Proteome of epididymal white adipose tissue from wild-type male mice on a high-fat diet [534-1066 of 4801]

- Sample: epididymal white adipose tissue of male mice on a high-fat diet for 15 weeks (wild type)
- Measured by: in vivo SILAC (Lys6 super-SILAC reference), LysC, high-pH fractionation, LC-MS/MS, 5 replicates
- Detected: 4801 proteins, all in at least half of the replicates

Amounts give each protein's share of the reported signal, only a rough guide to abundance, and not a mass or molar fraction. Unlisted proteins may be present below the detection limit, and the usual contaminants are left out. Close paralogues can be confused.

rank,symbol,abundance (ppm)
534,Adhfe1,300
535,Hspa12a,300
536,Kif5b,300
537,Crat,300
538,Palmd,300
539,Col6a6,300
540,Ywhah,300
541,Pygb,300
542,Rpl22,300
543,Cast,300
544,Rpl34,300
545,Vwa5a,300
546,Dnm2,290
547,Snx2,290
548,Gpx1,290
549,Pdlim1,290
550,Myh10,290
551,Myh7,290
552,Rab11b/Rab11a,290
553,Serpina1e,290
554,Itih4,290
555,Mtarc2,290
556,Atp5me,290
557,Uqcrc1,290
558,Glo1,290
559,Grpel1,290
560,Got2,290
561,Cox4i1,290
562,Hnrnph2,290
563,Hibadh,290
564,Hebp1,280
565,Eprs1,280
566,Comt,280
567,Ckb,280
568,Canx,280
569,Rps19,280
570,Trim28,280
571,Hnrnpul2,280
572,P01864,280
573,Rpl23,280
574,Psma1,280
575,Lap3,280
576,Hnrnpab,280
577,Camk2d,280
578,Lamp1,270
579,Cltb,270
580,Eif4g1,270
581,Sec31a,270
582,Psmc3,270
583,Vps29,270
584,Atp2a1,270
585,Mthfd1,270
586,Glod4,270
587,Blvra,270
588,Atp6v1e1,270
589,Serbp1,270
590,Nucb1,270
591,Usp5,270
592,Vapa,270
593,Pfkp,270
594,Hnrnpc,260
595,Sub1,260
596,Vps13c,260
597,Clybl,260
598,Hnrnpm,260
599,Pdxk,260
600,Rps21,260
601,Dctn1,260
602,B2m,260
603,Dnaja2,260
604,Psmc5,260
605,Phb2,260
606,Clic1,260
607,Dctn2,250
608,Hagh,250
609,Mylk,250
610,Aldh4a1,250
611,Tpm2,250
612,Lonp1,250
613,Pccb,250
614,Ddx1,250
615,Sumo2,250
616,Dlst,250
617,Aifm2,250
618,Serpina1b,250
619,Rpn2,250
620,Blvrb,250
621,Akr1c13,250
622,Sdhb,250
623,Wars1,250
624,Rnh1,240
625,Krt19,240
626,Eea1,240
627,Fah,240
628,Trap1,240
629,Ptbp1,240
630,Gsto1,240
631,Lipe,240
632,Pnp,240
633,Rac1/Rac3,240
634,Aldh9a1,240
635,Twf1,240
636,Capn2,240
637,Dbt,240
638,Cbr2,240
639,Acaa1b,240
640,Ndufa7,240
641,Cdc42,240
642,Naca,240
643,Pcyox1,240
644,Mccc2,240
645,Psmc4,240
646,Ap2b1,230
647,Mecr,230
648,Eloc,230
649,Sparc,230
650,Septin11,230
651,Apoe,230
652,Mif,230
653,Phb1,230
654,Hint1,230
655,Rps15,230
656,Psmd7,230
657,Psmd3,230
658,Lrpprc,230
659,H2-D1/H2-L,230
660,Hnrnpf,230
661,Mtpn,230
662,Ablim1,230
663,Slc25a3,220
664,Nampt,220
665,Pitpna,220
666,Vapb,220
667,Eif2s1,220
668,Psma2,220
669,Gpx3,220
670,Arrb2,220
671,Gdi1,220
672,Nono,220
673,Pdap1,220
674,Tubb5,220
675,Col4a1,220
676,Pafah1b1,220
677,Psmc6,220
678,Txndc5,220
679,Nap1l1,220
680,Psmc2,220
681,Arpc3,220
682,Pck1,220
683,Cox5b,220
684,Acot9,220
685,Clta,220
686,Dap,210
687,Marcks,210
688,Lrrc59,210
689,Sars1,210
690,Vps35,210
691,Gmfb,210
692,Nsf,210
693,Lmnb2,210
694,Ctnna1,210
695,Adk,210
696,Ptma,210
697,Inhca,210
698,Des,210
699,Rab7a,210
700,Ndufab1,210
701,Uggt1,210
702,Dhrs4,210
703,Tmod3,210
704,Rpl18a,210
705,Psma5,210
706,Nedd4,210
707,Elob,210
708,Ralb,210
709,Ces1f,210
710,Dync1i2,210
711,Akr1b8,210
712,Lpin1,200
713,Rock2,200
714,Hcls1,200
715,Ndufa8,200
716,Rps13,200
717,Acsf2,200
718,Ssb,200
719,Mat2a,200
720,Eif4a2,200
721,Prdx3,200
722,Fkbp2,200
723,Prxl2b,200
724,Uqcrfs1,200
725,Ddx3x,200
726,Hsph1,200
727,Apoh,200
728,Pon3,200
729,Arhgap1,200
730,Ppid,190
731,Lrp1,190
732,Cisd1,190
733,Gpt,190
734,Cacybp,190
735,Banf1,190
736,Suclg2,190
737,Mapre1,190
738,Gspt1/Gspt2,190
739,Bpnt1,190
740,Opa1,190
741,Vps26a,190
742,Rhoc,190
743,Cope,180
744,Atp5if1,180
745,Ak1,180
746,Tmed10,180
747,Hrg,180
748,Flnc,180
749,Ap2m1,180
750,Tnnt3,180
751,Rap1b,180
752,Ndufa6,180
753,Cfl2,180
754,Rtcb,180
755,Lpl,180
756,Tpr,180
757,Rpl38,180
758,Cdc37,180
759,Sord,180
760,Letm1,180
761,Pex19,180
762,Eif2s2,180
763,Chmp4b,180
764,Sfpq,180
765,Cox6b1,180
766,Rpsa,180
767,Rpl36a,180
768,Fkbp4,180
769,Ogn,180
770,Skp1,180
771,Psmc1,180
772,Rcn2,170
773,Sod3,170
774,Erlin2,170
775,Etf1,170
776,Pea15,170
777,Ybx1,170
778,Psmb7,170
779,Acyp2,170
780,Hsd17b10,170
781,Gnai1,170
782,Eif3d,170
783,Snx6,170
784,Ap3b1,170
785,Eif4h,170
786,Elavl1,170
787,Oat,170
788,Myo1b,170
789,Dst,170
790,Atad3a,170
791,Serpinb1a,160
792,Ckap4,160
793,Atp5mg,160
794,Apool,160
795,Tnni2,160
796,Pfkl,160
797,P18528,160
798,Ehd4,160
799,Eif3j1/Eif3j2,160
800,Rps28,160
801,Hk2,160
802,Dag1,160
803,Snrpd2,160
804,Rpl28,160
805,Sbds,160
806,Tecr,160
807,Eif3h,160
808,Acad11,160
809,Septin8,160
810,S100a13,160
811,Rab10,160
812,Ap2a2,160
813,F2,160
814,Picalm,160
815,Nans,160
816,P03987,150
817,S100a4,150
818,Gyg1,150
819,Rras,150
820,Ndufa2,150
821,Afm,150
822,Numa1,150
823,Eif3b,150
824,Pcbp1,150
825,Cops4,150
826,Anxa11,150
827,Tbca,150
828,Pon2,150
829,Snx1,150
830,Psme2,150
831,Set,150
832,Rtn4,150
833,Maob,150
834,Tmpo,150
835,Srsf1,150
836,Ndufa10,150
837,Gart,150
838,Map2k1,150
839,Serpina6,150
840,Ndufs5,150
841,Synpo2,150
842,Ehhadh,150
843,Clip1,150
844,Arf1/Arf2/Arf3,150
845,Dab2,150
846,Cpa3,150
847,Capza1,150
848,Ndufs3,150
849,Yars1,150
850,Pak2,150
851,Acss2,150
852,Cox5a,150
853,Acta2/Actg2,150
854,Vat1,150
855,Ahcyl1,150
856,Aars1,150
857,Tubb2a,150
858,Efhd2,150
859,Pcmt1,150
860,Myh1,150
861,Cyb5b,140
862,Atp2a2,140
863,Pdlim5,140
864,Ptges3,140
865,Cops2,140
866,Ccdc47,140
867,Dpysl3,140
868,Nudc,140
869,Ddx39b,140
870,Npr3,140
871,Bcat2,140
872,Atp2b4,140
873,Ptpn11,140
874,Nmt1,140
875,Actn3,140
876,Dpp4,140
877,Anpep,140
878,Maoa,140
879,Bsg,140
880,Map1a,140
881,Pacsin2,140
882,Ndufs6,140
883,Lims1,140
884,Dusp3,140
885,Ca1,140
886,Pdhx,140
887,Ndufb10,140
888,Rala,140
889,Cyc1,140
890,Fis1,140
891,Atp1a1,140
892,Pcbp2,140
893,Kars1,140
894,Ndufa5,140
895,Dynlrb1,140
896,Eif3c,130
897,Pitrm1,130
898,Dhrs7b,130
899,Atp6v1g1,130
900,Mtap,130
901,Rap1a,130
902,Nap1l4,130
903,Btf3,130
904,Steap4,130
905,Psmb3,130
906,Khdrbs1,130
907,Pygm,130
908,Thrap3,130
909,Abhd5,130
910,Gsr,130
911,Iars2,130
912,Parva,130
913,Itsn1,130
914,Ostf1,130
915,Copg1,130
916,Sri,130
917,Ndufv2,130
918,Ilf3,130
919,Nomo1,130
920,Hspa1a/Hspa1b,130
921,Abce1,130
922,Npepps,130
923,Acot13,130
924,Mybpc2,130
925,Col3a1,130
926,Nln,130
927,Cand1,130
928,Dpp3,130
929,Itih2,130
930,Akt2,130
931,Sntb1,130
932,Add3,130
933,Gnai2,130
934,Gars1,130
935,Dars1,130
936,Bpgm,130
937,Csde1,120
938,Paics,120
939,Agpat2,120
940,Erp44,120
941,Tomm70,120
942,Rad23a,120
943,Svs5,120
944,Nudt7,120
945,Prkacb,120
946,Acad9,120
947,Txnrd1,120
948,Gbp2,120
949,Vwa8,120
950,Btf3l4,120
951,Retn,120
952,Hdgf,120
953,Rpl36,120
954,Ctsh,120
955,Ppp1r12a,120
956,Rps6ka3,120
957,Prkaca,120
958,P06330,120
959,Ndufs7,120
960,Napa,120
961,Rab1b,120
962,H1-3,120
963,Txndc17,120
964,U2af2,120
965,Tmem43,120
966,Eif4b,120
967,Anxa7,120
968,Dbnl,120
969,Cisd3,120
970,Eif5,120
971,Apip,120
972,Rheb,120
973,Dynll1,120
974,Ube2i,120
975,Sh3glb1,120
976,Nsdhl,120
977,Dctn3,120
978,Emc1,120
979,Strap,120
980,Serpinf2,120
981,Usp14,110
982,Arf4,110
983,Bin1,110
984,Atp5mk,110
985,Caprin1,110
986,Ighg1,110
987,Uso1,110
988,Clint1,110
989,Eif3i,110
990,Rab6a,110
991,Ptgr2,110
992,Msra,110
993,Myo1d,110
994,Acadsb,110
995,Rexo2,110
996,Eif4a3,110
997,Ndufs4,110
998,Hars1,110
999,Slc27a1,110
1000,Spta1,110
1001,Atp1a2,110
1002,Hgs,110
1003,Ube2v2,110
1004,Serping1,110
1005,Srsf2,110
1006,Auh,110
1007,Ifi204,110
1008,Cdh5,110
1009,Itga6,110
1010,Txnl1,110
1011,Bag3,110
1012,Nipsnap2,110
1013,Tardbp,110
1014,Ppp2r5a,110
1015,Sh3bgrl,110
1016,Kgd4,110
1017,Top1,110
1018,Eif4e,110
1019,Sar1a,110
1020,Ambp,110
1021,Gstk1,110
1022,Txnrd2,110
1023,Sacm1l,110
1024,Eci2,110
1025,Iqgap2,110
1026,Slc1a5,110
1027,Fkbp3,110
1028,Isoc1,110
1029,Mpc1,110
1030,Ndufb9,110
1031,Ppp1r7,110
1032,Dync1li1,110
1033,Plin3,110
1034,Edf1,110
1035,Csad,110
1036,Sugt1,110
1037,Bphl,100
1038,Kpnb1,100
1039,Fus,100
1040,Psmd2,100
1041,Ptms,100
1042,Smc3,100
1043,Nefh,100
1044,Tjp1,100
1045,Gbe1,100
1046,Acta1,100
1047,Aldh5a1,100
1048,Vps18,100
1049,Atl3,100
1050,Aacs,100
1051,Blmh,100
1052,Mbnl1,100
1053,Tars1,100
1054,Ctnnd1,100
1055,Txndc12,100
1056,Enpep,100
1057,Farsb,100
1058,Cyp2e1,100
1059,Farsa,100
1060,Fam162a,100
1061,Lactb2,100
1062,Rplp1,100
1063,Ap1b1,100
1064,Bzw1,100
1065,Ndufb7,100
1066,Pgrmc1,100